**Acaa2 3-ketoacyl-CoA thiolase, mitochondrial in Mus musculus [Q8BWT1] (entries 1 to 207 of 622)**

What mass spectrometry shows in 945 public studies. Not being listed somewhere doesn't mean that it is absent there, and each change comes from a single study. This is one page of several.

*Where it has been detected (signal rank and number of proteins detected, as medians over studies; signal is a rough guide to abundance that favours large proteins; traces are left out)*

• hepatocytes; #4 of 3600 (6 studies, 3 to 67)
• brown adipose tissue; #8 of 3800 (12 studies, middle half 5 to 11)
• adipose tissue; #15 of 6500 (1 study)
• right ventricle; #18 of 4800 (4 studies, 17 to 25)
• liver; #18 of 4300 (100 studies, middle half 11 to 28)
• left ventricle; #19 of 4600 (7 studies, 9 to 30)
• heart infarct border zone; #18 of 2900 (1 study)
• left atrium; #28 of 5300 (2 studies, 27 to 29)
• right atrium; #29 of 5500 (2 studies, 23 to 35)
• heart; #30 of 3300 (40 studies, middle half 20 to 39)
• primary hepatocytes; #40 of 4900 (2 studies, 11 to 68)
• heart left ventricle; #32 of 2500 (8 studies, middle half 25 to 39)
• kidney tubules; #51 of 6100 (2 studies, 33 to 69)
• cardiomyocytes; #26 of 1600 (4 studies, 9 to 76)
• diaphragm; #55 of 6100 (1 study)
• kidney (Mus musculus with Mouse kidney parvovirus); #38 of 2100 (1 study)
• liver-recruited macrophages; #65 of 4600 (1 study)
• submandibular gland; #72 of 3900 (1 study)
• brain endothelial cells; #67 of 3100 (7 studies, 37 to 270)
• kidney; #87 of 4600 (29 studies, middle half 59 to 140)
• orthotopic ovarian tumor; #41 of 930 (1 study)
• alveolar type 2 cells; #83 of 3700 (1 study)
• thoracic aorta; #96 of 4400 (2 studies, 14 to 180)
• type II pneumocytes; #61 of 1600 (1 study)
• kidney cortex; #65 of 1700 (2 studies, 47 to 83)
• proximal colon; #120 of 5900 (1 study)
• hepatoma cells; #150 of 8600 (1 study)
• stomach; #140 of 7700 (3 studies, 130 to 270)
• reprogrammed hepatocytes; #98 of 3800 (1 study)
• intestinal epithelial cells; #140 of 7300 (1 study)
• gastric epithelial cells; #110 of 4400 (1 study)
• soleus muscle; #84 of 2700 (9 studies, middle half 75 to 93)
• glomerulus; #110 of 4200 (5 studies, 100 to 160)
• gonadal white adipocytes; #150 of 7600 (1 study)
• astrocytes; #140 of 6800 (2 studies, 57 to 230)
• back skin; #100 of 3600 (1 study)
• subcutaneous adipose tissue; #140 of 6200 (2 studies, 97 to 180)
• subcutaneous white adipose tissue; #150 of 6100 (3 studies, 120 to 400)
• colon absorptive progenitor cells; #81 of 1600 (1 study)
• peritoneal macrophages; #170 of 6800 (1 study)
• aorta; #110 of 2800 (6 studies, 68 to 240)
• fetal liver HSPCs; #130 of 3800 (1 study)
• liver sinusoidal endothelial cells; #170 of 6500 (1 study)
• muscle; #130 of 3500 (3 studies, 83 to 130)
• thymus; #200 of 7800 (3 studies, 85 to 320)
• colon crypt stem cells; #89 of 1600 (1 study)
• colon enterocytes; #90 of 1500 (1 study)
• cecum; #150 of 4200 (1 study)
• extensor digitorum longus muscle; #140 of 3400 (2 studies, 110 to 180)
• muscle-tendon junction; #140 of 3400 (1 study)
• cardiac outflow tract; #200 of 6200 (1 study)
• pancreatic epithelial cells; #180 of 5400 (1 study)
• visceral adipose tissue; #200 of 6300 (2 studies, 130 to 270)
• distal colon; #200 of 6000 (1 study)
• epididymal white adipose tissue; #180 of 4800 (5 studies, 130 to 250)
• dorsal root ganglion; #230 of 7900 (3 studies, 140 to 400)
• Y1 cells; #150 of 3400 (1 study)
• mesangial cells; #160 of 3500 (1 study)
• intestinal smooth muscle; #85 of 960 (1 study)
• lacrimal gland; #100 of 1500 (1 study)
• liver endothelial cells; #180 of 4100 (1 study)
• lung; #200 of 5000 (22 studies, middle half 130 to 290)
• intestinal crypts; #170 of 3800 (2 studies, 140 to 210)
• ovary; #240 of 6900 (2 studies, 160 to 340)
• tibialis anterior muscle; #130 of 1900 (4 studies, 130 to 170)
• glomerular endothelial cells; #190 of 4000 (1 study)
• triceps brachii muscle; #140 of 2000 (1 study)
• colon secretory progenitor cells; #100 of 1100 (1 study)
• lung fibroblasts; #260 of 7100 (1 study)
• osteoclasts; #180 of 3400 (1 study)
• spleen T cells; #180 of 3300 (1 study)
• small intestine epithelium; #210 of 4200 (2 studies, 170 to 250)
• paw skin; #270 of 6900 (2 studies, 260 to 290)
• pulmonary artery smooth muscle cells; #160 of 2200 (1 study)
• C2C12 cells; #270 of 6100 (2 studies, 210 to 330)
• jejunum; #230 of 4500 (4 studies, 140 to 820)
• CD4+ T cells; #270 of 6100 (9 studies, middle half 240 to 660)
• testis; #240 of 4800 (10 studies, middle half 200 to 360)
• skeletal muscle; #190 of 2800 (17 studies, middle half 120 to 220)
• prostate; #200 of 3100 (2 studies, 140 to 250)
• quadriceps muscle; #200 of 3100 (3 studies, 130 to 230)
• ear dermis; #160 of 2000 (1 study)
• large intestine; #320 of 7300 (1 study)
• circle of Willis; #240 of 4000 (1 study)
• intestine; #290 of 6000 (4 studies, 160 to 1100)
• splenic red pulp macrophages; #310 of 6400 (1 study)
• trachea; #140 of 1300 (1 study)
• gastrocnemius muscle; #190 of 2300 (8 studies, middle half 170 to 210)
• KP-1 cells; #240 of 3600 (1 study)
• intestinal organoids; #260 of 4600 (3 studies, 170 to 290)
• aortic arch; #160 of 1700 (3 studies, 100 to 170)
• rectus femoris muscle; #210 of 2700 (1 study)
• naive CD8+ T cells; #280 of 4700 (2 studies, 260 to 300)
• skin fibroblasts; #300 of 5400 (1 study)
• skeletal muscle fibers; #170 of 1700 (2 studies, 40 to 300)
• back skin dermis; #180 of 1900 (1 study)
• sciatic nerve; #310 of 5500 (6 studies, 210 to 880)
• Paneth cells; #290 of 4600 (1 study)
• lung tumor; #300 of 5000 (2 studies, 240 to 360)
• Paneth cells (Mus musculus with Salmonella enterica); #290 of 4600 (1 study)
• sublingual gland; #270 of 3900 (1 study)
• kidney glomerulus; #410 of 8800 (1 study)
• T cells; #310 of 5100 (4 studies, 140 to 1300)
• gonadal adipose tissue; #360 of 6400 (1 study)
• TtT/GF cells; #200 of 2000 (1 study)
• colon; #270 of 3400 (11 studies, middle half 260 to 510)
• aortic root; #230 of 2400 (1 study)
• colon tuft cells; #140 of 830 (1 study)
• pelvis; #370 of 6100 (1 study)
• colon epithelium (Mus musculus with Citrobacter rodentium); #390 of 6300 (1 study)
• C2C12 myotubes; #300 of 3700 (4 studies, 81 to 650)
• glomeruli; #480 of 9700 (1 study)
• colon epithelial cells; #340 of 4700 (5 studies, 81 to 1900)
• naive CD4+ T cells; #290 of 3500 (4 studies, 130 to 380)
• alveolar macrophages; #320 of 4000 (1 study)
• heart endothelial cells; #150 of 820 (1 study)
• cortical thymic epithelial cells; #280 of 2900 (1 study)
• flexor digitorum brevis muscle; #220 of 1700 (1 study)
• small intestine; #380 of 5200 (3 studies, 91 to 900)
• kidney abscess (Mus musculus with Staphylococcus aureus); #240 of 2100 (1 study)
• forearm bone; #420 of 6400 (1 study)
• peritoneal exudate cells; #380 of 4700 (1 study)
• spleen B cells; #430 of 5900 (2 studies, 410 to 450)
• induced regulatory T cells; #350 of 3800 (1 study)
• marginal zone B cells; #400 of 4900 (1 study)
• splenic marginal zone B cells; #400 of 4900 (1 study)
• EpH4 cells; #240 of 1800 (1 study)
• bone marrow inflammatory monocytes; #470 of 6700 (1 study)
• cortical GFP-negative cells; #370 of 3900 (2 studies)
• forepaw; #350 of 3500 (1 study)
• lineage-negative bone marrow cells; #380 of 4000 (1 study)
• cortical cultures; #390 of 4200 (1 study)
• LM3 cells; #450 of 5800 (1 study)
• Hoxb8-derived macrophages; #430 of 5100 (2 studies, 330 to 530)
• forebrain; #410 of 4700 (2 studies, 310 to 520)
• colon (Mus musculus with Citrobacter rodentium); #420 of 4700 (1 study)
• carotid artery; #110 of 300 (1 study)
• podocytes; #470 of 5500 (2 studies, 400 to 550)
• tendon; #350 of 3000 (2 studies, 210 to 500)
• cerebral microvessels; #320 of 2300 (1 study)
• bone marrow monocytes; #430 of 4100 (1 study)
• blastocyst; #440 of 4300 (4 studies, 280 to 810)
• abscess interface (Mus musculus with Staphylococcus aureus); #320 of 2200 (1 study)
• pancreatic cancer cells; #580 of 7100 (1 study)
• pancreatic islets; #520 of 5700 (6 studies, 290 to 890)
• neuroblastoma tumor; #630 of 8200 (2 studies, 380 to 870)
• cortical cultures (Mus musculus with Human alphaherpesvirus 1); #440 of 4100 (1 study)
• γδT17 cells; #540 of 6100 (1 study)
• spleen; #570 of 6600 (11 studies, middle half 450 to 570)
• IMG microglial cells; #620 of 7700 (2 studies, 500 to 730)
• lymph node fibroblastic reticular cells; #370 of 2800 (1 study)
• spinal cord macrophages; #650 of 8400 (1 study)
• calvaria; #480 of 4600 (1 study)
• microglia; #550 of 6000 (9 studies, middle half 220 to 640)
• hematopoietic progenitor cells; #580 of 6600 (1 study)
• cultured microglia; #600 of 7000 (1 study)
• embryonic heart ventricle; #160 of 500 (1 study)
• dorsal root ganglion macrophages; #310 of 1900 (1 study)
• preCFU-E bone marrow progenitors; #480 of 4400 (1 study)
• ileum; #290 of 1600 (3 studies, 140 to 300)
• spinal cord stem cell cultures; #520 of 4900 (1 study)
• preosteoclasts; #550 of 5600 (1 study)
• blood progenitor cells; #680 of 8300 (1 study)
• gonadal white adipose tissue; #240 of 1000 (1 study)
• middle cerebral artery; #250 of 1100 (1 study)
• spinal cord; #430 of 3300 (6 studies, 300 to 880)
• cochlea; #270 of 1300 (1 study)
• hippocampal neurons; #660 of 7300 (2 studies, 430 to 880)
• natural killer cells; #520 of 4600 (2 studies, 490 to 550)
• B cells; #600 of 6000 (3 studies, 350 to 920)
• skin; #400 of 2600 (4 studies, 180 to 570)
• splenic CD4+ T cells; #320 of 1700 (1 study)
• pancreas; #420 of 2700 (5 studies, 270 to 680)
• activated splenocytes; #580 of 5000 (1 study)
• bone marrow-derived dendritic cells; #440 of 2900 (2 studies, 330 to 550)
• intestinal villus; #270 of 1000 (1 study)
• 3T3-L1 adipocytes; #450 of 3000 (1 study)
• superior mesenteric artery; #410 of 2400 (1 study)
• bone marrow-derived dendritic cells (Mus musculus with Murine coronavirus); #420 of 2600 (1 study)
• CD8+ T cells; #680 of 6500 (15 studies, middle half 470 to 800)
• KPK cells; #510 of 3700 (1 study)
• NCU10K cells; #510 of 3600 (1 study)
• granulosa cells; #480 of 3200 (1 study)
• lymph node T cells; #720 of 7000 (1 study)
• lung neutrophils; #550 of 4000 (2 studies, 410 to 690)
• renal proximal tubule cells; #390 of 2000 (1 study)
• preMegE bone marrow progenitors; #570 of 4200 (1 study)
• femur; #530 of 3700 (2 studies, 480 to 580)
• Th17 cells; #600 of 4600 (2 studies)
• iKras PDAC cells; #650 of 5100 (1 study)
• bone marrow-derived macrophages (Mus musculus with Mycobacterium avium); #420 of 2100 (1 study)
• spermatogonia; #700 of 5900 (2 studies, 280 to 1100)
• reticulocytes; #410 of 2000 (1 study)
• blood myeloid cells; #710 of 6000 (1 study)
• hematopoietic stem cells; #360 of 1500 (3 studies, 320 to 470)
• fibroblasts; #740 of 6400 (2 studies, 600 to 880)
• immortalized bone marrow-derived macrophages; #630 of 4400 (5 studies, 450 to 990)
• thalamus; #680 of 5200 (2 studies, 590 to 770)
• kidney medullary cells; #620 of 4200 (1 study)
• bone marrow; #490 of 2600 (5 studies, 340 to 790)
• olfactory bulb; #580 of 3600 (3 studies, 320 to 810)
• small cell lung cancer cells; #740 of 5700 (1 study)
• Renca cells; #300 of 920 (1 study)
• midbrain; #710 of 5100 (1 study)
• neural stem cells; #630 of 4000 (3 studies, 100 to 1300)
• pancreatic cancer organoids; #720 of 5100 (1 study)
• leukemia stem cells; #790 of 6100 (2 studies, 370 to 1200)